Proteins co-purifying with tagged ADNP from mouse embryonic stem cells

ADNP is a zinc-finger and homeodomain transcription factor that forms the ChAHP complex with the chromatin remodeler CHD4 and HP1 proteins, which represses SINE retrotransposons. Mouse embryonic stem cells expressing BirA carried an endogenous Avi-3xFLAG tag on ADNP, so the biotinylated protein and its partners could be captured on streptavidin beads. Untagged parental cells were put through the same pull-down as a background control.

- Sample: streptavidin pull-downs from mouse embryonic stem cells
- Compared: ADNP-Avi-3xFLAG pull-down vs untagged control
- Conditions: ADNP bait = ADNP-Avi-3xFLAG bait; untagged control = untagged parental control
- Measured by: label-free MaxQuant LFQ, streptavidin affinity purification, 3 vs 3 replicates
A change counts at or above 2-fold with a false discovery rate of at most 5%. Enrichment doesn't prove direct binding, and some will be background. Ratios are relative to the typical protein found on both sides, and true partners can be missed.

Of 358 proteins tested, 44 were enriched.

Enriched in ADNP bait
- Chd4 (Chromodomain-helicase-DNA-binding protein 4)  5600x, 3/3 agree
- Cbx1 (Chromobox protein homolog 1)  140x, 3/3 agree
- Cbx3 (Chromobox protein homolog 3)  44x, 3/3 agree
- Cbx5 (Chromobox protein homolog 5)  19x, 3/3 agree
- Parp1 (Poly [ADP-ribose] polymerase)  9.2x, 3/3 agree
- Eif2s3x/Eif2s3y (Eukaryotic translation initiation factor 2 subunit 3, X-linked)  7.9x, 3/3 agree
- Raly (RNA-binding protein Raly)  6.9x, 3/3 agree
- Rpl37a (Large ribosomal subunit protein eL43)  6.1x, 3/3 agree
- H3c2 (Histone H3.2)  6.1x, 3/3 agree
- Rps5 (Small ribosomal subunit protein uS7)  5.9x, 3/3 agree
- Ssb (Lupus La protein homolog)  5.9x, 3/3 agree
- Hist1h2bp/H2bc12/H2bc3/… (Histone H2B type 1-P)  5.3x, 3/3 agree
- H4c1 (Histone H4)  4.9x, 3/3 agree
- Supt16h (FACT complex subunit SPT16)  4.6x, 3/3 agree
- H2ac12/H2ac15/Hist1h2af (Histone H2A type 1-H)  4.3x, 3/3 agree
- Matr3 (Matrin-3)  4x, 3/3 agree
- Hmgb1 (High mobility group protein B1)  3.8x, 3/3 agree
- Rpl30 (Large ribosomal subunit protein eL30)  3.6x, 3/3 agree
- Btf3l4 (Transcription factor BTF3 homolog 4)  3.4x, 2/2 agree
- Srsf1 (Serine/arginine-rich splicing factor 1)  3x, 3/3 agree
- H2az2/H2az1 (Histone H2A.V)  3x, 3/3 agree
- Ybx1 (Y-box-binding protein 1)  2.6x, 3/3 agree
- Rps19 (Small ribosomal subunit protein eS19)  2.5x, 3/3 agree
- Rpl29 (Large ribosomal subunit protein eL29)  2.5x, 3/3 agree
- Rps7 (Small ribosomal subunit protein eS7)  2.3x, 3/3 agree
- Eif2s1 (Eukaryotic translation initiation factor 2 subunit 1)  2.2x, 3/3 agree
- Ncl (Nucleolin)  2.1x, 3/3 agree

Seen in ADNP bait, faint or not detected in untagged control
- Adnp (Activity-dependent neuroprotector homeobox protein)  3/3 replicates
- Atrx (Transcriptional regulator ATRX)  3/3 replicates
- Zmym2 (Zinc finger MYM-type protein 2)  3/3 replicates
- Zmym5 (Zinc finger MYM-type protein 5)  3/3 replicates
- Zmym3 (Zinc finger MYM-type protein 3)  3/3 replicates
- Rcor2 (REST corepressor 2)  3/3 replicates
- Kdm1a (Lysine-specific histone demethylase 1A)  3/3 replicates
- Daxx (Death domain-associated protein 6)  3/3 replicates
- Hdac1 (Histone deacetylase 1)  3/3 replicates
- Banf1 (Barrier-to-autointegration factor)  3/3 replicates
- Zmym4 (Zinc finger MYM-type protein 4)  3/3 replicates
- Dynll1 (Dynein light chain 1, cytoplasmic)  3/3 replicates
- Ddx18 (ATP-dependent RNA helicase DDX18)  3/3 replicates
- Atad2 (ATPase family AAA domain-containing protein 2)  3/3 replicates
- Atad2b (ATPase family, AAA domain containing 2B)  3/3 replicates
- Kat7 (Histone acetyltransferase KAT7)  3/3 replicates
- Rpl37 (Large ribosomal subunit protein eL37)  3/3 replicates

CHD4 and the three HP1 paralogs (Cbx1/HP1β, Cbx3/HP1γ, Cbx5/HP1α) are the most strongly enriched partners, and the heterochromatin proteins ATRX and DAXX, several ZMYM family members, and the LSD1–CoREST–HDAC1 corepressor components Kdm1a, Rcor2 and Hdac1 were detected only with the bait. The more modest enrichment of histones, ribosomal proteins, PARP1 and nucleolin is typical of nonspecific binding to chromatin and nucleic acids in such pull-downs.